Title: gadC (Glutamate/gamma-aminobutyrate antiporter), Escherichia coli

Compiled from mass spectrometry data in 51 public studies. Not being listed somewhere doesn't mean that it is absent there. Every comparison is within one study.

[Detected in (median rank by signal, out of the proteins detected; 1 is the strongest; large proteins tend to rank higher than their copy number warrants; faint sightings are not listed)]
  cultured cells (Escherichia coli with Escherichia phage hildybeyeler); no. 110 of 2400 (1 study)
  cultured cells (Escherichia coli with Eggerthella lenta); no. 210 of 1300 (1 study)
  biofilm (Proteus mirabilis with Escherichia coli); no. 450 of 5300 (1 study)
  biofilm (Proteus mirabilis with Escherichia coli with Enterococcus faecalis); no. 560 of 5700 (1 study)
  cultured cells; no. 420 of 1800 (35 studies, middle half 250 to 780)
  biofilm; no. 590 of 2100 (2 studies, 86 to 1100)

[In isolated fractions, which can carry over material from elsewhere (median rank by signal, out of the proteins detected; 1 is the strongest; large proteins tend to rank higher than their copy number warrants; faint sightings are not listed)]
  cultured cells, Tris/SDS-soluble fraction; no. 48 of 650 (1 study)
  cultured cells, membrane vesicles, gradient fraction 4; no. 98 of 2000 (1 study)
  cultured cells, membrane vesicles, gradient fraction 3; no. 94 of 1600 (1 study)
  cultured cells, membrane vesicles, gradient fraction 5; no. 130 of 2000 (1 study)
  cultured cells, membranes; no. 130 of 1600 (2 studies, 35 to 230)
  cultured cells, membrane vesicles, gradient fraction 2; no. 90 of 760 (1 study)
  cultured cells, 50S ribosomal particles; no. 100 of 860 (1 study)
  cultured cells, membrane vesicles, gradient fraction 6; no. 180 of 2000 (1 study)
  cultured cells, outer membrane vesicles; no. 59 of 210 (1 study)
  cultured cells, insoluble fraction; no. 170 of 1200 (2 studies, 120 to 220)
  cultured cells, membrane vesicles, gradient fraction 7; no. 230 of 2000 (1 study)
  cultured cells, membrane vesicles, gradient fraction 11; no. 270 of 1900 (1 study)
  cultured cells, 40S particles; no. 220 of 1000 (1 study)
  cultured cells, Tris/Triton X-100-soluble fraction; no. 220 of 820 (1 study)
  cultured cells, 30S ribosomal particles; no. 250 of 1000 (1 study)
  cultured cells, membrane vesicles, gradient fraction 8; no. 350 of 2000 (1 study)
  cultured cells, protein aggregates; no. 510 of 2400 (1 study)
  cultured cells, soluble high molecular weight fraction; no. 550 of 1800 (1 study)

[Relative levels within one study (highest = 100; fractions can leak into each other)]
  fractions of cultured cells: membrane vesicles, gradient fraction 4 100, membrane vesicles, gradient fraction 3 95, membrane vesicles, gradient fraction 5 77, membrane vesicles, gradient fraction 2 75, down to membrane vesicles 29
  fractions of cultured cells: Tris/SDS-soluble fraction 100, Tris/Triton X-100-soluble fraction 25

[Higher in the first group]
  pta mutant vs wild type, in Escherichia coli cells: 1.9× (n=3)
  fur deletion vs wild type, anaerobic growth, in uropathogenic Escherichia coli CFT073 cells grown in MOPS glucose minimal medium: 2.1× (n=3)
  early stationary phase vs exponential phase, in Escherichia coli K-12 DH5α cells grown in M9LB medium: 2.3× (n=3)
  early stationary phase vs exponential phase, in OOPS interphase (protein-RNA adducts) from UV-cross-linked Escherichia coli K-12 DH5α cells grown in M9LB medium: 1.6× (n=3)
  RNase digestion vs no RNase, in OOPS interphase (protein-RNA adducts) from UV-cross-linked Escherichia coli cells: 3× (n=4)
  sdsR deletion vs wild type, in Escherichia coli K-12 MG1655 cells grown in Gutnick minimal medium and nitrogen-starved for 24 h: 1.5× (n=3)
  nitroxoline-resistant mutant M1 vs wild type, in Escherichia coli ATCC 25922 grown to early stationary phase in Mueller-Hinton broth: 23× (n=4)
  nitroxoline-resistant mutant M7 vs wild type, in Escherichia coli ATCC 25922 grown to early stationary phase in Mueller-Hinton broth: 1.6× (n=4)
  argR deletion vs wild type, both in glucose plus L-arginine, in Escherichia coli BW25113 cells grown in M9 minimal medium: quantified only in argR Arg (n=3)
  argR deletion vs wild type, both in glucose plus casamino acids, in Escherichia coli BW25113 cells grown in M9 minimal medium: 3.8× (n=3)
  glucose plus casamino acids vs glucose only, argR deletion, in Escherichia coli BW25113 cells grown in M9 minimal medium: 8.8× (n=3)
  0.05 mM IPTG vs no IPTG, phaB plasmid, in engineered E. coli strain MX203 cultures: 1.6× (n=3)
  0.5 mM IPTG vs no IPTG, phaB plasmid, in engineered E. coli strain MX203 cultures: 2.3× (n=3)

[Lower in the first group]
  CP4-57 prophage deletion vs wild type, both with pMW118 vector, in Escherichia coli BW25113 cultures carrying the pMW118 vector: 1.9× (n=3)
  ssrA deletion vs wild type, both with pMW118 vector, in Escherichia coli BW25113 cultures carrying the pMW118 vector: 3.1× (n=3)
  editing-deficient IleRS vs wild-type IleRS, both with clpB deletion and no added amino acid, in Escherichia coli K-12 cells: 2.4× (n=4)
  editing-deficient IleRS vs wild-type IleRS, both with clpB deletion and valine added, in Escherichia coli K-12 cells: 8.6× (n=4)
  editing-deficient IleRS vs wild-type IleRS, both with clpB deletion and norvaline added, in Escherichia coli K-12 cells: 6.4× (n=4)
  valine added vs no addition, editing-deficient IleRS with clpB deletion, in Escherichia coli K-12 cells: 2.8× (n=4); this study has 3 more such comparisons
  aerobic vs anaerobic growth, wild type, in Escherichia coli K-12 MG1655 cells grown in MOPS glucose minimal medium: 4.9× (n=3)
  90 min outgrowth vs stationary phase (0 min), in Escherichia coli K-12 cells growing in LB: 2.9× (n=2)
  rpoB H526Y mutant vs wild type, in Escherichia coli MG1655 cultures grown to mid-log phase: 56× (n=3)
  relA spoT double mutant vs wild type, in Escherichia coli MG1655 cultures grown to mid-log phase: 25× (n=3)
  hfq deletion vs wild type, in Escherichia coli K-12 MG1655 cells grown in Gutnick minimal medium and nitrogen-starved for 24 h: 3.2× (n=3)
  cystobactamid-resistant mutant vs wild type, in Escherichia coli clinical isolate 2 cultured to early stationary phase: 1.6× (n=4)
  tusA deletion vs wild type, in Escherichia coli BW25113 cells grown anaerobically in LB with nitrate: 7.9× (n=3)
  mnmA deletion vs wild type, in Escherichia coli BW25113 cells grown anaerobically in LB with nitrate: 100× (n=3)
  0.95 mM glyphosate from start (chronic) vs vehicle control, in Escherichia coli K-12 MG1655 cultures in minimal medium: 2.8× (n=3)
  corramycin (0.125x MIC) vs DMSO, in Escherichia coli ATCC 25922 cells grown in LB to early stationary phase: 2.6× (n=4)
  K4M* strain vs K4e parental strain, during mevalonate production, in engineered formatotrophic Escherichia coli K4 strains carrying the mevalonate pathway plasmid: 2× (n=4)
  evolved K4Me1 vs K4e parental strain, during mevalonate production, in engineered formatotrophic Escherichia coli K4 strains carrying the mevalonate pathway plasmid: 9.7× (n=4)
  evolved K4Me2 vs K4e parental strain, during mevalonate production, in engineered formatotrophic Escherichia coli K4 strains carrying the mevalonate pathway plasmid: 9.1× (n=4)
  K4M* strain vs K4e parental strain, in engineered formatotrophic Escherichia coli K4 strains: 3.1× (n=3); this study has 2 more such comparisons

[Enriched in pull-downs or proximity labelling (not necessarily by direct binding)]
  PpiD-SPA pull-down vs control pull-down, in anti-FLAG pull-downs of peptidisc-reconstituted membrane proteome from Escherichia coli K-12 cells: 3.7× (n=6)
  DXPS-ABP 1 adduct pull-down vs biotin control, in pull-downs from Escherichia coli MG1655 lysate with immobilized DXPS-ABP 1 adducts: 2.7× (n=3, technical repeats)

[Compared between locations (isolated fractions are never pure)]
  Tris/Triton X-100-soluble fraction vs Tris-soluble fraction, in Escherichia coli K-12 MG1655 cells grown in LB to early stationary phase: quantified only in Triton-soluble (n=3)
  Tris/SDS-soluble fraction vs Tris-soluble fraction, in Escherichia coli K-12 MG1655 cells grown in LB to early stationary phase: quantified only in SDS-soluble (n=3)
  outer membrane vesicles vs parent whole bacteria, in Escherichia coli cultured cells: 11× lower (n=3)